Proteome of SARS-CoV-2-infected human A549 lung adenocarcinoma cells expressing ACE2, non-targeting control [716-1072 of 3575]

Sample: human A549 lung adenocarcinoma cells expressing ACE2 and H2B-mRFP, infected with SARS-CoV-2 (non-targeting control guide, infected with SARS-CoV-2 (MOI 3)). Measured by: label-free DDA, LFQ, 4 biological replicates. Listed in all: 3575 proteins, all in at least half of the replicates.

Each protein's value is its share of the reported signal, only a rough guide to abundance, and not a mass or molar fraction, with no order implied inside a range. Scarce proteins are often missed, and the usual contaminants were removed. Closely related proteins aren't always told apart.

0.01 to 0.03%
{"gene": "ABCE1", "description": "ATP-binding cassette sub-family E member 1"}
{"gene": "ACAA2", "description": "3-ketoacyl-CoA thiolase, mitochondrial"}
{"gene": "ACADVL", "description": "Very long-chain specific acyl-CoA dehydrogenase, mitochondrial"}
{"gene": "ACAT2", "description": "Acetyl-CoA acetyltransferase, cytosolic"}
{"gene": "ACO1", "description": "Cytoplasmic aconitate hydratase"}
{"gene": "ACOX3", "description": "Peroxisomal acyl-coenzyme A oxidase 3"}
{"gene": "ACP1", "description": "Low molecular weight phosphotyrosine protein phosphatase"}
{"gene": "ACSL3", "description": "Fatty acid CoA ligase Acsl3"}
{"gene": "ADA", "description": "Adenosine deaminase"}
{"gene": "ADH5", "description": "Alcohol dehydrogenase class-3"}
{"gene": "ADSS2", "description": "Adenylosuccinate synthetase isozyme 2"}
{"gene": "AKAP12", "description": "A-kinase anchor protein 12"}
{"gene": "ALCAM", "description": "CD166 antigen"}
{"gene": "ALDH16A1", "description": "Aldehyde dehydrogenase family 16 member A1"}
{"gene": "ALDH3A2", "description": "Aldehyde dehydrogenase family 3 member A2"}
{"gene": "ANP32E", "description": "Acidic leucine-rich nuclear phosphoprotein 32 family member E"}
{"gene": "ANXA11", "description": "Annexin A11"}
{"gene": "ANXA7", "description": "Annexin A7"}
{"gene": "APEH", "description": "Acylamino-acid-releasing enzyme"}
{"gene": "API5", "description": "Apoptosis inhibitor 5"}
{"gene": "APMAP", "description": "Adipocyte plasma membrane-associated protein"}
{"gene": "ARCN1", "description": "Coatomer subunit delta"}
{"gene": "ARF4", "description": "ADP-ribosylation factor 4"}
{"gene": "ARF6", "description": "ADP-ribosylation factor 6"}
{"gene": "ARL8B/ARL8A", "description": "ADP-ribosylation factor-like protein 8B"}
{"gene": "ATL3", "description": "Atlastin-3"}
{"gene": "ATOX1", "description": "Copper transport protein ATOX1"}
{"gene": "ATP1B1", "description": "Sodium/potassium-transporting ATPase subunit beta-1"}
{"gene": "ATP5MK", "description": "ATP synthase F(0) complex subunit k, mitochondrial"}
{"gene": "ATP5PD", "description": "ATP synthase peripheral stalk subunit d, mitochondrial"}
{"gene": "ATP5PF", "description": "ATP synthase peripheral stalk subunit F6, mitochondrial"}
{"gene": "ATP6V1A", "description": "V-type proton ATPase catalytic subunit A"}
{"gene": "ATP6V1E1", "description": "V-type proton ATPase subunit E 1"}
{"gene": "ATXN2L", "description": "Ataxin-2-like protein"}
{"gene": "BCAP31", "description": "B-cell receptor-associated protein 31"}
{"gene": "BRIX1", "description": "Ribosome biogenesis protein BRX1 homolog"}
{"gene": "BSG", "description": "Basigin"}
{"gene": "BUB3", "description": "Mitotic checkpoint protein BUB3"}
{"gene": "BZW2", "description": "eIF5-mimic protein 1"}
{"gene": "CAD", "description": "Multifunctional protein CAD"}
{"gene": "CAMK2D", "description": "Calcium/calmodulin-dependent protein kinase type II subunit delta"}
{"gene": "CAPN1", "description": "Calpain-1 catalytic subunit"}
{"gene": "CAPRIN1", "description": "Caprin-1"}
{"gene": "CAPZA2", "description": "F-actin-capping protein subunit alpha-2"}
{"gene": "CAVIN1", "description": "Caveolae-associated protein 1"}
{"gene": "CBX5", "description": "Chromobox protein homolog 5"}
{"gene": "CCDC47", "description": "PAT complex subunit CCDC47"}
{"gene": "CDC37", "description": "Hsp90 co-chaperone Cdc37"}
{"gene": "CEACAM6", "description": "Cell adhesion molecule CEACAM6"}
{"gene": "CFL2", "description": "Cofilin-2"}
{"gene": "CHCHD3", "description": "MICOS complex subunit MIC19"}
{"gene": "CHP1", "description": "Calcineurin B homologous protein 1"}
{"gene": "CISD1", "description": "CDGSH iron-sulfur domain-containing protein 1"}
{"gene": "CLIC4", "description": "Chloride intracellular channel protein 4"}
{"gene": "CNDP2", "description": "Cytosolic non-specific dipeptidase"}
{"gene": "CNP", "description": "2',3'-cyclic-nucleotide 3'-phosphodiesterase"}
{"gene": "CNPY2", "description": "Protein canopy homolog 2"}
{"gene": "CNTN1", "description": "Contactin-1"}
{"gene": "COMT", "description": "Catechol O-methyltransferase"}
{"gene": "COPA", "description": "Coatomer subunit alpha"}
{"gene": "COPB1", "description": "Coatomer subunit beta"}
{"gene": "COPE", "description": "Coatomer subunit epsilon"}
{"gene": "COPS7B", "description": "COP9 signalosome complex subunit 7b"}
{"gene": "COPS8", "description": "COP9 signalosome complex subunit 8"}
{"gene": "COX17", "description": "Cytochrome c oxidase copper chaperone"}
{"gene": "COX5B", "description": "Cytochrome c oxidase subunit 5B, mitochondrial"}
{"gene": "COX6B1", "description": "Cytochrome c oxidase subunit 6B1"}
{"gene": "COX6C", "description": "Cytochrome c oxidase subunit 6C"}
{"gene": "COX7C", "description": "Cytochrome c oxidase subunit 7C, mitochondrial"}
{"gene": "CPNE3", "description": "Copine-3"}
{"gene": "CSNK2A1/CSNK2A3", "description": "Casein kinase II subunit alpha"}
{"gene": "CSNK2B", "description": "Casein kinase II subunit beta"}
{"gene": "CTNND1", "description": "Catenin delta-1"}
{"gene": "CTSB", "description": "Cathepsin B"}
{"gene": "CTSL", "description": "Procathepsin L"}
{"gene": "CUX1", "description": "Homeobox protein cut-like 1"}
{"gene": "CYBA", "description": "Cytochrome b-245 light chain"}
{"gene": "DARS2", "description": "Aspartate--tRNA ligase, mitochondrial"}
{"gene": "DBN1", "description": "Drebrin"}
{"gene": "DCTN2", "description": "Dynactin subunit 2"}
{"gene": "DDX18", "description": "ATP-dependent RNA helicase DDX18"}
{"gene": "DDX6", "description": "Probable ATP-dependent RNA helicase DDX6"}
{"gene": "DECR1", "description": "2,4-dienoyl-CoA reductase [(3E)-enoyl-CoA-producing], mitochondrial"}
{"gene": "DEK", "description": "Protein DEK"}
{"gene": "DERL1", "description": "Derlin-1"}
{"gene": "DHRS7", "description": "Dehydrogenase/reductase SDR family member 7"}
{"gene": "DNAJC8", "description": "DnaJ homolog subfamily C member 8"}
{"gene": "DNM2", "description": "Dynamin-2"}
{"gene": "DPP3", "description": "Dipeptidyl peptidase 3"}
{"gene": "DTYMK", "description": "Thymidylate kinase"}
{"gene": "DYNC1LI2", "description": "Cytoplasmic dynein 1 light intermediate chain 2"}
{"gene": "EBP", "description": "3-beta-hydroxysteroid-Delta(8),Delta(7)-isomerase"}
{"gene": "ECH1", "description": "Delta(3,5)-Delta(2,4)-dienoyl-CoA isomerase, mitochondrial"}
{"gene": "EFTUD2", "description": "116 kDa U5 small nuclear ribonucleoprotein component"}
{"gene": "EHD1", "description": "EH domain-containing protein 1"}
{"gene": "EHD2", "description": "EH domain-containing protein 2"}
{"gene": "EIF2B3", "description": "Translation initiation factor eIF2B subunit gamma"}
{"gene": "EIF2S2", "description": "Eukaryotic translation initiation factor 2 subunit 2"}
{"gene": "EIF3J", "description": "Eukaryotic translation initiation factor 3 subunit J"}
{"gene": "EIF3L", "description": "Eukaryotic translation initiation factor 3 subunit L"}
{"gene": "EIF4E", "description": "Eukaryotic translation initiation factor 4E"}
{"gene": "EIF4G1", "description": "Eukaryotic translation initiation factor 4 gamma 1"}
{"gene": "EIF5", "description": "Eukaryotic translation initiation factor 5"}
{"gene": "EPB41L1", "description": "Band 4.1-like protein 1"}
{"gene": "ERGIC1", "description": "Endoplasmic reticulum-Golgi intermediate compartment protein 1"}
{"gene": "ERO1A", "description": "ERO1-like protein alpha"}
{"gene": "ERP29", "description": "Endoplasmic reticulum resident protein 29"}
{"gene": "ERP44", "description": "Endoplasmic reticulum resident protein 44"}
{"gene": "ETF1", "description": "Eukaryotic peptide chain release factor subunit 1"}
{"gene": "EWSR1", "description": "RNA-binding protein EWS"}
{"gene": "FADS2", "description": "Acyl-CoA 6-desaturase"}
{"gene": "FAF2", "description": "FAS-associated factor 2"}
{"gene": "FAM107B", "description": "Protein FAM107B"}
{"gene": "FAM162A", "description": "Protein FAM162A"}
{"gene": "FAM50A", "description": "Protein FAM50A"}
{"gene": "FARSA", "description": "Phenylalanine--tRNA ligase alpha subunit"}
{"gene": "FDPS", "description": "Farnesyl pyrophosphate synthase"}
{"gene": "FH", "description": "Fumarate hydratase, mitochondrial"}
{"gene": "FLOT1", "description": "Flotillin-1"}
{"gene": "FTH1", "description": "Ferritin heavy chain"}
{"gene": "FTL", "description": "Ferritin light chain"}
{"gene": "GALK1", "description": "Galactokinase"}
{"gene": "GART", "description": "Trifunctional purine biosynthetic protein adenosine-3"}
{"gene": "GCN1", "description": "Stalled ribosome sensor GCN1"}
{"gene": "GLOD4", "description": "Glyoxalase domain-containing protein 4"}
{"gene": "GLS", "description": "Glutaminase kidney isoform, mitochondrial"}
{"gene": "GMPS", "description": "GMP synthase [glutamine-hydrolyzing]"}
{"gene": "GNB1", "description": "Guanine nucleotide-binding protein G(I)/G(S)/G(T) subunit beta-1"}
{"gene": "GNG12", "description": "Guanine nucleotide-binding protein G(I)/G(S)/G(O) subunit gamma-12"}
{"gene": "GOLGA3", "description": "Golgin subfamily A member 3"}
{"gene": "GPRC5A", "description": "Retinoic acid-induced protein 3"}
{"gene": "GRN", "description": "Progranulin"}
{"gene": "GRWD1", "description": "Glutamate-rich WD repeat-containing protein 1"}
{"gene": "GSS", "description": "Glutathione synthetase"}
{"gene": "GTF2I", "description": "General transcription factor II-I"}
{"gene": "GYG1", "description": "Glycogenin-1"}
{"gene": "H1-10", "description": "Histone H1.10"}
{"gene": "HARS1", "description": "Histidine--tRNA ligase, cytoplasmic"}
{"gene": "HAT1", "description": "Histone acetyltransferase type B catalytic subunit"}
{"gene": "HEXB", "description": "Beta-hexosaminidase subunit beta"}
{"gene": "HEXIM1", "description": "Protein HEXIM1"}
{"gene": "HLA-A", "description": "HLA class I histocompatibility antigen, A alpha chain"}
{"gene": "HMGCS1", "description": "Hydroxymethylglutaryl-CoA synthase, cytoplasmic"}
{"gene": "HSPBP1", "description": "Hsp70-binding protein 1"}
{"gene": "HTATIP2", "description": "Protein HTATIP2"}
{"gene": "HYPK", "description": "Huntingtin-interacting protein K"}
{"gene": "IARS1", "description": "Isoleucine--tRNA ligase, cytoplasmic"}
{"gene": "IARS2", "description": "Isoleucine--tRNA ligase, mitochondrial"}
{"gene": "IDE", "description": "Insulin-degrading enzyme"}
{"gene": "IDI1", "description": "Isopentenyl-diphosphate Delta-isomerase 1"}
{"gene": "IL18", "description": "Interleukin-18"}
{"gene": "IPO4", "description": "Importin-4"}
{"gene": "IPO5", "description": "Importin-5"}
{"gene": "ITGA3", "description": "Integrin alpha-3"}
{"gene": "KHSRP", "description": "Far upstream element-binding protein 2"}
{"gene": "KIF5B", "description": "Kinesin-1 heavy chain"}
{"gene": "KLC1", "description": "Kinesin light chain 1"}
{"gene": "KPNA4", "description": "Importin subunit alpha-3"}
{"gene": "KTN1", "description": "Kinectin"}
{"gene": "LAMP2", "description": "Lysosome-associated membrane glycoprotein 2"}
{"gene": "LGALS3", "description": "Galectin-3"}
{"gene": "LMAN1", "description": "Protein ERGIC-53"}
{"gene": "LMNB2", "description": "Lamin-B2"}
{"gene": "LPP", "description": "Lipoma-preferred partner"}
{"gene": "LYPLA1", "description": "Acyl-protein thioesterase 1"}
{"gene": "LYPLA2", "description": "Acyl-protein thioesterase 2"}
{"gene": "M0QYT0", "description": "RRM domain-containing protein"}
{"gene": "MANF", "description": "Mesencephalic astrocyte-derived neurotrophic factor"}
{"gene": "MAPK1", "description": "Mitogen-activated protein kinase 1"}
{"gene": "MARS1", "description": "Methionine--tRNA ligase, cytoplasmic"}
{"gene": "MCFD2", "description": "Multiple coagulation factor deficiency protein 2"}
{"gene": "MCM3", "description": "DNA replication licensing factor MCM3"}
{"gene": "MCM5", "description": "DNA replication licensing factor MCM5"}
{"gene": "MCM6", "description": "DNA replication licensing factor MCM6"}
{"gene": "METAP2", "description": "Methionine aminopeptidase 2"}
{"gene": "MFAP1", "description": "Microfibrillar-associated protein 1"}
{"gene": "MISP", "description": "Mitotic interactor and substrate of PLK1"}
{"gene": "MPST", "description": "3-mercaptopyruvate sulfurtransferase"}
{"gene": "MRPL11", "description": "Large ribosomal subunit protein uL11m"}
{"gene": "MRPL46", "description": "Large ribosomal subunit protein mL46"}
{"gene": "MRPL53", "description": "Large ribosomal subunit protein mL53"}
{"gene": "MT2A/MT1M/MT1X/…", "description": "Metallothionein-2"}
{"gene": "MTCH2", "description": "Mitochondrial carrier homolog 2"}
{"gene": "MYO1B", "description": "Unconventional myosin-Ib"}
{"gene": "MYO5A", "description": "Unconventional myosin-Va"}
{"gene": "NAA15", "description": "N-alpha-acetyltransferase 15, NatA auxiliary subunit"}
{"gene": "NAA50", "description": "N-alpha-acetyltransferase 50"}
{"gene": "NANS", "description": "N-acetylneuraminate-9-phosphate synthase"}
{"gene": "NARS1", "description": "Asparagine--tRNA ligase, cytoplasmic"}
{"gene": "NAXE", "description": "NAD(P)H-hydrate epimerase"}
{"gene": "NDUFA10", "description": "NADH dehydrogenase [ubiquinone] 1 alpha subcomplex subunit 10, mitochondrial"}
{"gene": "NDUFA13", "description": "NADH dehydrogenase [ubiquinone] 1 alpha subcomplex subunit 13"}
{"gene": "NDUFA5", "description": "NADH dehydrogenase [ubiquinone] 1 alpha subcomplex subunit 5"}
{"gene": "NDUFB10", "description": "NADH dehydrogenase [ubiquinone] 1 beta subcomplex subunit 10"}
{"gene": "NDUFS1", "description": "NADH-ubiquinone oxidoreductase 75 kDa subunit, mitochondrial"}
{"gene": "NDUFV1", "description": "NADH dehydrogenase [ubiquinone] flavoprotein 1, mitochondrial"}
{"gene": "NMT1", "description": "Glycylpeptide N-tetradecanoyltransferase 1"}
{"gene": "NNMT", "description": "Nicotinamide N-methyltransferase"}
{"gene": "NOP58", "description": "Nucleolar protein 58"}
{"gene": "NPTN", "description": "Neuroplastin"}
{"gene": "NUCB1", "description": "Nucleobindin-1"}
{"gene": "NUDT21", "description": "Cleavage and polyadenylation specificity factor subunit 5"}
{"gene": "NUDT5", "description": "ADP-sugar pyrophosphatase"}
{"gene": "NUMA1", "description": "Nuclear mitotic apparatus protein 1"}
{"gene": "OAT", "description": "Ornithine aminotransferase, mitochondrial"}
{"gene": "OCIAD2", "description": "OCIA domain-containing protein 2"}
{"gene": "OLA1", "description": "Obg-like ATPase 1"}
{"gene": "OPA1", "description": "Dynamin-like GTPase OPA1, mitochondrial"}
{"gene": "PABPC4", "description": "Polyadenylate-binding protein 4"}
{"gene": "PAFAH1B1", "description": "Platelet-activating factor acetylhydrolase IB subunit beta"}
{"gene": "PALLD", "description": "Palladin"}
{"gene": "PBXIP1", "description": "Pre-B-cell leukemia transcription factor-interacting protein 1"}
{"gene": "PDAP1", "description": "28 kDa heat- and acid-stable phosphoprotein"}
{"gene": "PDCD6", "description": "Programmed cell death protein 6"}
{"gene": "PDHA1", "description": "Pyruvate dehydrogenase E1 component subunit alpha, somatic form, mitochondrial"}
{"gene": "PDLIM1", "description": "PDZ and LIM domain protein 1"}
{"gene": "PDLIM5", "description": "PDZ and LIM domain protein 5"}
{"gene": "PEA15", "description": "Astrocytic phosphoprotein PEA-15"}
{"gene": "PEPD", "description": "Xaa-Pro dipeptidase"}
{"gene": "PFAS", "description": "Phosphoribosylformylglycinamidine synthase"}
{"gene": "PFDN1", "description": "Prefoldin subunit 1"}
{"gene": "PFDN2", "description": "Prefoldin subunit 2"}
{"gene": "PGRMC2", "description": "Membrane-associated progesterone receptor component 2"}
{"gene": "PHPT1", "description": "14 kDa phosphohistidine phosphatase"}
{"gene": "PIN1", "description": "Peptidyl-prolyl cis-trans isomerase NIMA-interacting 1"}
{"gene": "PIR", "description": "Pirin"}
{"gene": "PLA2G4A", "description": "Cytosolic phospholipase A2"}
{"gene": "PLIN3", "description": "Perilipin-3"}
{"gene": "POLDIP2", "description": "Polymerase delta-interacting protein 2"}
{"gene": "PPM1G", "description": "Protein phosphatase 1G"}
{"gene": "PPP4R2", "description": "Serine/threonine-protein phosphatase 4 regulatory subunit 2"}
{"gene": "PPP5C", "description": "Serine/threonine-protein phosphatase 5"}
{"gene": "PRMT1", "description": "Protein arginine N-methyltransferase 1"}
{"gene": "PROCR", "description": "Endothelial protein C receptor"}
{"gene": "PRPF19", "description": "Pre-mRNA-processing factor 19"}
{"gene": "PSMC2", "description": "26S proteasome regulatory subunit 7"}
{"gene": "PSMC3", "description": "26S proteasome regulatory subunit 6A"}
{"gene": "PSMD4", "description": "26S proteasome non-ATPase regulatory subunit 4"}
{"gene": "PSMD8", "description": "26S proteasome non-ATPase regulatory subunit 8"}
{"gene": "PSMD9", "description": "26S proteasome non-ATPase regulatory subunit 9"}
{"gene": "PSME1", "description": "Proteasome activator complex subunit 1"}
{"gene": "PTRHD1", "description": "Putative peptidyl-tRNA hydrolase PTRHD1"}
{"gene": "PUF60", "description": "Poly(U)-binding-splicing factor PUF60"}
{"gene": "QARS1", "description": "Glutamine--tRNA ligase"}
{"gene": "RAB2A/RAB2B", "description": "Ras-related protein Rab-2A"}
{"gene": "RANGAP1", "description": "Ran GTPase-activating protein 1"}
{"gene": "RAP1B/RAP1A/RAP1BL", "description": "Ras-related protein Rap-1b"}
{"gene": "RBBP4", "description": "Histone-binding protein RBBP4"}
{"gene": "RBFOX1", "description": "RNA binding protein fox-1 homolog 1"}
{"gene": "RBM8A", "description": "RNA-binding protein 8A"}
{"gene": "ROCK2", "description": "Rho-associated protein kinase 2"}
{"gene": "RPL22L1", "description": "Ribosomal protein eL22-like"}
{"gene": "RPL34", "description": "Large ribosomal subunit protein eL34"}
{"gene": "RPL35A", "description": "Large ribosomal subunit protein eL33"}
{"gene": "RPS23", "description": "Small ribosomal subunit protein uS12"}
{"gene": "RPS6KA3", "description": "Ribosomal protein S6 kinase alpha-3"}
{"gene": "RRBP1", "description": "Ribosome-binding protein 1"}
{"gene": "RRM1", "description": "Ribonucleoside-diphosphate reductase large subunit"}
{"gene": "RTRAF", "description": "RNA transcription, translation and transport factor protein"}
{"gene": "S100A13", "description": "Protein S100-A13"}
{"gene": "S100A3", "description": "Protein S100-A3"}
{"gene": "SAE1", "description": "SUMO-activating enzyme subunit 1"}
{"gene": "SAFB2", "description": "Scaffold attachment factor B2"}
{"gene": "SCP2", "description": "Sterol carrier protein 2"}
{"gene": "SEC13", "description": "Protein SEC13 homolog"}
{"gene": "SEC31A", "description": "Protein transport protein Sec31A"}
{"gene": "SERPINB6", "description": "Serpin B6"}
{"gene": "SF3A1", "description": "Splicing factor 3A subunit 1"}
{"gene": "SF3B2", "description": "Splicing factor 3B subunit 2"}
{"gene": "SF3B3", "description": "Splicing factor 3B subunit 3"}
{"gene": "SF3B5", "description": "Splicing factor 3B subunit 5"}
{"gene": "SFXN1", "description": "Sideroflexin-1"}
{"gene": "SH3BGRL3", "description": "SH3 domain-binding glutamic acid-rich-like protein 3"}
{"gene": "SLC12A2", "description": "Solute carrier family 12 member 2"}
{"gene": "SLC25A1", "description": "Tricarboxylate transport protein, mitochondrial"}
{"gene": "SLC25A6", "description": "ADP/ATP translocase 3"}
{"gene": "SLC35F6", "description": "Solute carrier family 35 member F6"}
{"gene": "SMAD2", "description": "Mothers against decapentaplegic homolog 2"}
{"gene": "SMC1A", "description": "Structural maintenance of chromosomes protein 1A"}
{"gene": "SNRPA1", "description": "U2 small nuclear ribonucleoprotein A'"}
{"gene": "SNRPB/SNRPN", "description": "Small nuclear ribonucleoprotein-associated proteins B and B'"}
{"gene": "SNRPD1", "description": "Small nuclear ribonucleoprotein Sm D1"}
{"gene": "SNRPF", "description": "Small nuclear ribonucleoprotein F"}
{"gene": "SNRPG/SNRPGP15", "description": "Small nuclear ribonucleoprotein G"}
{"gene": "SNU13", "description": "NHP2-like protein 1"}
{"gene": "SNX12", "description": "Sorting nexin-12"}
{"gene": "SOD2", "description": "Superoxide dismutase [Mn], mitochondrial"}
{"gene": "SPCS2", "description": "Signal peptidase complex subunit 2"}
{"gene": "SRP14", "description": "Signal recognition particle 14 kDa protein"}
{"gene": "SRP19", "description": "Signal recognition particle 19 kDa protein"}
{"gene": "SRP72", "description": "Signal recognition particle subunit SRP72"}
{"gene": "SRSF9", "description": "Serine/arginine-rich splicing factor 9"}
{"gene": "SRXN1", "description": "Sulfiredoxin-1"}
{"gene": "SSB", "description": "Lupus La protein"}
{"gene": "SSR1", "description": "Translocon-associated protein subunit alpha"}
{"gene": "STAT1", "description": "Signal transducer and activator of transcription 1-alpha/beta"}
{"gene": "STAT3", "description": "Signal transducer and activator of transcription 3"}
{"gene": "STOML2", "description": "Stomatin-like protein 2, mitochondrial"}
{"gene": "STRBP", "description": "Spermatid perinuclear RNA-binding protein"}
{"gene": "SUCLG1", "description": "Succinate--CoA ligase [ADP/GDP-forming] subunit alpha, mitochondrial"}
{"gene": "SUMO1/SUMO1P1", "description": "Small ubiquitin-related modifier 1"}
{"gene": "SUPT16H", "description": "FACT complex subunit SPT16"}
{"gene": "SURF4", "description": "Surfeit locus protein 4"}
{"gene": "SYNE1", "description": "Nesprin-1"}
{"gene": "SYNGR2", "description": "Synaptogyrin-2"}
{"gene": "TARDBP", "description": "TAR DNA-binding protein 43"}
{"gene": "TBCD", "description": "Tubulin-specific chaperone D"}
{"gene": "TBRG4", "description": "FAST kinase domain-containing protein 4"}
{"gene": "TCEA1", "description": "Transcription elongation factor A protein 1"}
{"gene": "TECR", "description": "Very-long-chain enoyl-CoA reductase"}
{"gene": "THRAP3", "description": "Thyroid hormone receptor-associated protein 3"}
{"gene": "TIMM9", "description": "Mitochondrial import inner membrane translocase subunit Tim9"}
{"gene": "TJP1", "description": "Tight junction protein 1"}
{"gene": "TKFC", "description": "Triokinase/FMN cyclase"}
{"gene": "TM9SF3", "description": "Transmembrane 9 superfamily member 3"}
{"gene": "TMED9", "description": "Transmembrane emp24 domain-containing protein 9"}
{"gene": "TMEM109", "description": "Voltage-gated monoatomic cation channel TMEM109"}
{"gene": "TMEM205", "description": "Transmembrane protein 205"}
{"gene": "TMOD3", "description": "Tropomodulin-3"}
{"gene": "TMX1", "description": "Thioredoxin-related transmembrane protein 1"}
{"gene": "TNPO1", "description": "Transportin-1"}
{"gene": "TNS3", "description": "Tensin-3"}
{"gene": "TOP1", "description": "DNA topoisomerase 1"}
{"gene": "TOP2A", "description": "DNA topoisomerase 2-alpha"}
{"gene": "TPD52L2", "description": "Tumor protein D54"}
{"gene": "TRAM1", "description": "Translocating chain-associated membrane protein 1"}
{"gene": "TRAP1", "description": "Heat shock protein 75 kDa, mitochondrial"}
{"gene": "TRMT112", "description": "Multifunctional methyltransferase subunit TRM112-like protein"}
{"gene": "TSN", "description": "Translin"}
{"gene": "TST", "description": "Thiosulfate sulfurtransferase"}
{"gene": "TTC1", "description": "Tetratricopeptide repeat protein 1"}
{"gene": "TTN", "description": "Titin"}
{"gene": "TUBB4A", "description": "Tubulin beta-4A chain"}
{"gene": "TWF1", "description": "Twinfilin-1"}
{"gene": "TWF2", "description": "Twinfilin-2"}
{"gene": "TXLNG", "description": "Gamma-taxilin"}
{"gene": "TXNDC5", "description": "Thioredoxin domain-containing protein 5"}
{"gene": "U2AF1", "description": "Splicing factor U2AF 35 kDa subunit"}
{"gene": "U2SURP", "description": "U2 snRNP-associated SURP motif-containing protein"}
{"gene": "UBE2M", "description": "NEDD8-conjugating enzyme Ubc12"}
{"gene": "UBE2V1", "description": "Ubiquitin-conjugating enzyme E2 variant 1"}
{"gene": "UBTF", "description": "Nucleolar transcription factor 1"}
{"gene": "UMPS", "description": "Uridine 5'-monophosphate synthase"}
{"gene": "UQCRQ", "description": "Cytochrome b-c1 complex subunit 8"}
{"gene": "USP14", "description": "Ubiquitin carboxyl-terminal hydrolase 14"}
{"gene": "USP5", "description": "Ubiquitin carboxyl-terminal hydrolase 5"}
{"gene": "VASP", "description": "Vasodilator-stimulated phosphoprotein"}
{"gene": "VAT1", "description": "Synaptic vesicle membrane protein VAT-1 homolog"}
{"gene": "VPS26A", "description": "Vacuolar protein sorting-associated protein 26A"}
{"gene": "WDR74", "description": "WD repeat-containing protein 74"}
{"gene": "WDR77", "description": "Methylosome protein WDR77"}
{"gene": "XRN2", "description": "5'-3' exoribonuclease 2"}
{"gene": "YARS1", "description": "Tyrosine--tRNA ligase, cytoplasmic"}
{"gene": "YBX3", "description": "Y-box-binding protein 3"}
{"gene": "YME1L1", "description": "ATP-dependent zinc metalloprotease YME1L1"}
{"gene": "ZNF207", "description": "BUB3-interacting and GLEBS motif-containing protein ZNF207"}
{"gene": "ZYX", "description": "Zyxin"}